## TOM1-like protein 2 (TOM1L2) in Homo sapiens (entries 1 to 206 of 620)

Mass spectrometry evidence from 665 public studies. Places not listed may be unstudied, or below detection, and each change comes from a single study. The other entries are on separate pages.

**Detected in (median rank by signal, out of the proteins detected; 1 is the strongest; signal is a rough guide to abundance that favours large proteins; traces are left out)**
- temporal cortex  #470 of 4800 (2 studies, 380 to 560)
- blood serum  #280 of 1300 (1 study)
- motor cortex  #420 of 3000 (1 study)
- perirhinal cortex  #580 of 4900 (1 study)
- substantia nigra  #640 of 5000 (2 studies, 430 to 850)
- premotor cortex  #560 of 3700 (1 study)
- Purkinje cells  #540 of 3400 (1 study)
- cerebral cortex  #700 of 5500 (5 studies, 530 to 1500)
- amygdala  #400 of 1700 (1 study)
- platelets  #570 of 3100 (7 studies, 380 to 1900)
- intestinal epithelial cell monolayers  #780 of 5500 (1 study)
- glomeruli  #680 of 3800 (2 studies, 640 to 720)
- pheochromocytoma cells  #660 of 3600 (1 study)
- epidermal keratinocytes  #590 of 2600 (2 studies, 490 to 680)
- myocardium  #640 of 2800 (1 study)
- skin organoid epidermis  #1000 of 7100 (1 study)
- glomerulus  #500 of 1600 (6 studies, 300 to 1300)
- right atrium  #910 of 5200 (2 studies, 880 to 940)
- frontal cortex  #760 of 3500 (6 studies, 420 to 2400)
- mammary xenograft tumor (Homo sapiens with Mus musculus)  #1200 of 8100 (1 study)
- sensorimotor cortex  #740 of 3200 (1 study)
- middle temporal gyrus  #750 of 3200 (1 study)
- left atrium  #970 of 5300 (1 study)
- organotypic epidermis  #1100 of 6700 (1 study)
- MCF7 and T47D cells  #1200 of 7400 (1 study)
- right ventricle myocardium  #740 of 2600 (1 study)
- aortic smooth muscle cells  #1100 of 5300 (1 study)
- pancreatic neuroendocrine neoplasm  #1300 of 7000 (1 study)
- HCA2 fibroblasts  #690 of 2000 (1 study)
- left ventricle  #1100 of 5000 (5 studies, 830 to 1700)
- left atrial appendage  #740 of 2200 (1 study)
- foreskin fibroblasts  #1400 of 7200 (1 study)
- blood platelets  #820 of 2600 (4 studies, 590 to 1000)
- SaOS-2 cells  #1400 of 7000 (1 study)
- hippocampus  #1100 of 4100 (4 studies, 790 to 2800)
- dentate gyrus  #1200 of 4900 (1 study)
- temporal lobe  #1000 of 3800 (1 study)
- epidermis  #840 of 2400 (2 studies, 730 to 950)
- KURAMOCHI cells  #1200 of 5100 (1 study)
- olfactory bulb  #890 of 2700 (1 study)
- dorsolateral prefrontal cortex  #920 of 2800 (1 study)
- white matter  #970 of 3100 (4 studies, 610 to 1500)
- interventricular septum  #1300 of 5400 (1 study)
- QBI-293 cells  #1500 of 7000 (1 study)
- left ventricle myocardium  #940 of 2700 (2 studies, 780 to 1100)
- prefrontal cortex  #730 of 1600 (3 studies, 570 to 2600)
- epidermis of skin equivalent  #1100 of 3700 (1 study)
- colon goblet cells  #1500 of 6800 (1 study)
- retina  #1200 of 4100 (2 studies, 920 to 1400)
- brain  #1300 of 4700 (5 studies, 440 to 2400)
- MRC-5 cells (Homo sapiens with Simian adenovirus Y25 with Severe acute respiratory syndrome coronavirus 2)  #1400 of 5900 (1 study)
- bronchial epithelial cells (Homo sapiens with Severe acute respiratory syndrome-related coronavirus)  #1400 of 5400 (1 study)
- bronchial epithelial cells (Homo sapiens with Severe acute respiratory syndrome coronavirus 2)  #1400 of 5400 (1 study)
- pancreatic islets  #1400 of 5200 (2 studies, 1400 to 1500)
- sperm  #1400 of 5000 (5 studies, 1100 to 2700)
- semen  #860 of 1800 (1 study)
- adrenal gland  #1700 of 6900 (2 studies, 1600 to 1800)
- esophageal epithelium  #1000 of 2500 (1 study)
- high-grade glioma  #1400 of 4600 (1 study)
- heart left ventricle  #1200 of 3100 (5 studies, 730 to 1600)
- synovial fibroblasts  #1400 of 4100 (2 studies, 620 to 2100)
- articular chondrocytes  #1800 of 7200 (1 study)
- urothelial cells  #1900 of 7500 (1 study)
- brainstem  #1400 of 4000 (1 study)
- esophagus  #1300 of 3400 (5 studies, 970 to 3800)
- dental pulp stem cells  #1500 of 4400 (1 study)
- urothelial cells (Homo sapiens with BK polyomavirus)  #2000 of 7500 (1 study)
- occipital artery  #1500 of 4200 (1 study)
- HaCaT cells  #1500 of 3900 (7 studies, 700 to 3400)
- HFFF-TERT fibroblasts (Homo sapiens with Human betaherpesvirus 5)  #1900 of 7000 (2 studies, 1300 to 2600)
- iPSC-derived astrocytes (Homo sapiens with JC polyomavirus)  #2000 of 7600 (1 study)
- glioblastoma cells  #2000 of 7200 (3 studies, 1200 to 3500)
- pancreatic stroma  #1700 of 5300 (1 study)
- soleus muscle  #1600 of 4700 (2 studies, 1400 to 1900)
- HFFF-TERT fibroblasts (Homo sapiens with human cytomegalovirus)  #2000 of 7300 (1 study)
- skeletal muscle fibers  #1200 of 2400 (3 studies, 1200 to 1400)
- cancer-associated fibroblasts  #2000 of 6700 (2 studies, 1800 to 2200)
- COR-L24 cells  #2200 of 8500 (1 study)
- bone marrow mesenchymal stromal cells  #1900 of 5800 (1 study)
- bone marrow mesenchymal progenitor cells  #1400 of 3500 (1 study)
- skin  #1500 of 3700 (5 studies, 990 to 2400)
- BT-20 cells  #1900 of 6000 (2 studies, 1800 to 2100)
- iPSC-derived dopaminergic neurons  #2300 of 8800 (1 study)
- thoracic aorta  #2000 of 6800 (1 study)
- hippocampal graft (Homo sapiens with Mus musculus)  #2200 of 7600 (1 study)
- neuroepithelial stem cells  #1400 of 3200 (1 study)
- cardiac endothelial cells  #2300 of 8400 (1 study)
- subcutaneous adipose tissue  #1800 of 4800 (2 studies, 1600 to 1900)
- iPSC-derived cardiomyocytes  #2000 of 6000 (3 studies, 1400 to 2200)
- prostate cancer organoids  #2200 of 7100 (1 study)
- trigeminal ganglion  #1200 of 2300 (1 study)
- heart  #1400 of 2800 (5 studies, 520 to 1900)
- cerebellum  #1600 of 3700 (4 studies, 870 to 2200)
- thyroid gland  #1700 of 4100 (2 studies, 1600 to 1800)
- infrarenal aorta  #1300 of 2300 (1 study)
- exocrine pancreas parenchyma  #2000 of 5900 (1 study)
- myoblasts  #1600 of 3400 (1 study)
- NCI-H1975 cells  #2400 of 7900 (1 study)
- granulosa cells  #1800 of 4600 (1 study)
- TT cells  #2400 of 8100 (1 study)
- N/TERT-1 keratinocytes  #2200 of 6900 (1 study)
- paraganglioma  #1600 of 3500 (1 study)
- bronchial epithelial cells  #1800 of 4600 (2 studies, 1400 to 2200)
- blood outgrowth endothelial cells  #2500 of 8300 (1 study)
- coronary artery endothelial cells  #1900 of 4700 (3 studies, 1200 to 2400)
- nasal mucosa  #1700 of 4000 (1 study)
- CHLA-266 cells  #1400 of 2700 (1 study)
- MRC-5 cells  #1900 of 4700 (2 studies, 1400 to 2300)
- HEK293 Flp-In cells  #2500 of 8400 (1 study)
- cortical organoids  #2000 of 5500 (2 studies, 1800 to 2300)
- cortical neurons  #1300 of 2200 (1 study)
- myoblasts (Homo sapiens with Zika virus)  #1600 of 3300 (1 study)
- pancreatic tumor  #2500 of 8200 (2 studies, 1900 to 3200)
- kidney tubulointerstitium  #2300 of 6800 (1 study)
- aortic endothelial cells  #2600 of 8600 (1 study)
- temporal artery  #1800 of 4200 (1 study)
- prostate cancer cells  #2100 of 5500 (2 studies, 590 to 3600)
- enteroids  #2300 of 6300 (1 study)
- BT-474 cells  #2200 of 5800 (4 studies, 2000 to 3300)
- tear fluid  #1600 of 3100 (2 studies, 1400 to 1800)
- H1299 cells  #2400 of 7300 (3 studies, 1800 to 2700)
- skeletal muscle  #1600 of 3200 (5 studies, 70 to 2400)
- SNU-387 cells  #2300 of 6300 (2 studies, 1800 to 2700)
- kidney endothelial cells  #2700 of 8500 (1 study)
- iPSC-derived astrocytes  #2400 of 6800 (4 studies, 860 to 4400)
- SK-BR-3 cells  #2200 of 5700 (2 studies, 1500 to 2800)
- brain microvascular endothelial cells  #2200 of 5900 (2 studies)
- lung endothelial cells  #2700 of 8500 (1 study)
- A-498 cells  #2500 of 7400 (1 study)
- astrocytes (Homo sapiens with Severe acute respiratory syndrome coronavirus 2)  #2200 of 5600 (1 study)
- MCF7 cells  #2300 of 5900 (17 studies, middle half 1900 to 3300)
- HFFF2 cells  #2400 of 6700 (1 study)
- liver endothelial cells  #2700 of 8400 (1 study)
- astrocytes  #2100 of 4800 (2 studies)
- astrocytes (Homo sapiens with Human immunodeficiency virus 1 with Severe acute respiratory syndrome coronavirus 2)  #2200 of 5600 (1 study)
- type 2 skeletal muscle fibers  #1300 of 1900 (1 study)
- peripheral blood mononuclear cells  #2400 of 6500 (2 studies, 1400 to 3400)
- occipital cortex  #1900 of 3800 (1 study)
- colon organoids  #2600 of 7500 (1 study)
- HFF-1 cells  #2600 of 7200 (2 studies, 2300 to 2900)
- breast tumor  #2100 of 4900 (3 studies, 1600 to 3400)
- iPSC-derived neuronal cells  #2700 of 7600 (1 study)
- 1BR3-hTERT cells  #2600 of 7400 (1 study)
- U251 cells  #2200 of 5400 (3 studies, 1600 to 3200)
- luminal progenitor cells  #2300 of 5800 (1 study)
- LX-2 cells  #2600 of 7300 (2 studies, 1200 to 4100)
- kidney tubular epithelial cells  #2900 of 9200 (1 study)
- glioma stem cells  #2800 of 8500 (2 studies, 1600 to 4100)
- 1321N1 cells  #3200 of 11000 (1 study)
- glioblastoma tumor  #1700 of 3100 (1 study)
- stem cell-derived islets  #2100 of 4700 (1 study)
- cardiac organoids  #2200 of 5200 (2 studies, 2100 to 2400)
- right atrial appendage  #2000 of 3900 (1 study)
- parietal cortex  #1900 of 3700 (1 study)
- SK-MEL-28 cells  #3300 of 11000 (1 study)
- prostate  #1600 of 2500 (3 studies, 1500 to 1600)
- EBC-1 cells  #2200 of 5000 (2 studies, 1600 to 2800)
- stratum corneum  #1900 of 3500 (1 study)
- SW480 cells  #2700 of 7400 (6 studies, 2000 to 4700)
- midbrain organoids  #2100 of 4400 (2 studies, 1400 to 2800)
- endothelial colony forming cells  #2900 of 8300 (1 study)
- KGN cells  #2100 of 4200 (2 studies, 1400 to 2700)
- adipocytes  #1900 of 3700 (2 studies, 1500 to 2400)
- head and neck squamous cell carcinoma tumor  #3100 of 9200 (1 study)
- fibroblasts (Homo sapiens with Murine respirovirus)  #2800 of 7300 (1 study)
- PANC-1 cells  #2800 of 7200 (4 studies, 1800 to 3400)
- iPSC-derived neural cells  #3000 of 8300 (1 study)
- TIG-3 cells  #2700 of 6700 (1 study)
- glioblastoma primary cells  #1800 of 3200 (1 study)
- bone marrow stromal stem cells  #2000 of 3700 (1 study)
- limbal epithelial stem cells  #2100 of 4100 (1 study)
- H1975 cells  #1800 of 3000 (1 study)
- dermal fibroblasts  #2500 of 5800 (7 studies, 990 to 4500)
- BJ-5ta cells  #2600 of 6400 (1 study)
- HPAC cells  #2600 of 6100 (1 study)
- urinary bladder  #2200 of 4600 (1 study)
- WI-38 cells  #1700 of 2500 (1 study)
- adrenal medulla  #1600 of 2400 (1 study)
- iPSC-derived neurons  #2900 of 7500 (4 studies, 2100 to 5600)
- anterior lens capsule  #2500 of 5500 (1 study)
- mesangial cells  #2800 of 6800 (1 study)
- induced neurons  #2800 of 6700 (4 studies, 1800 to 3800)
- pancreas  #2700 of 6200 (3 studies, 1600 to 2900)
- BT12 cells  #1600 of 2400 (1 study)
- colon submucosa/wall  #1900 of 3000 (1 study)
- RT-112 cells  #1700 of 2600 (1 study)
- choroid plexus organoids  #2700 of 6300 (1 study)
- myotubes  #2400 of 4800 (1 study)
- aortic valve  #2100 of 3800 (1 study)
- kidney  #2300 of 4200 (4 studies, 1300 to 2900)
- WaGa cells (Homo sapiens with Merkel cell polyomavirus)  #2200 of 4200 (1 study)
- jejunal enteroids  #2900 of 6700 (1 study)
- skin fibroblasts  #2200 of 3800 (5 studies, 810 to 5400)
- hTERT RPE-1 cells  #3100 of 7800 (2 studies, 3000 to 3200)
- entorhinal cortex  #2500 of 4800 (1 study)
- testis  #2700 of 5700 (1 study)
- cultured breast cell line  #3000 of 6900 (1 study)
- melanoma tumor  #1900 of 2700 (1 study)
- SGBS preadipocytes  #1800 of 2600 (1 study)
- cultured adipocytes  #2800 of 6000 (1 study)
- BxPC-3 cells  #2100 of 3400 (2 studies)
- ARPE-19 cells  #2900 of 6600 (2 studies, 2600 to 3200)
- brain endothelial cells  #3300 of 8500 (1 study)
- iPSC-derived midbrain dopaminergic neurons  #3000 of 6800 (2 studies, 2100 to 3800)
- stem cell-derived cardiomyocyte aggregates  #2300 of 4000 (1 study)
- cartilage chondrocytes  #2000 of 3100 (1 study)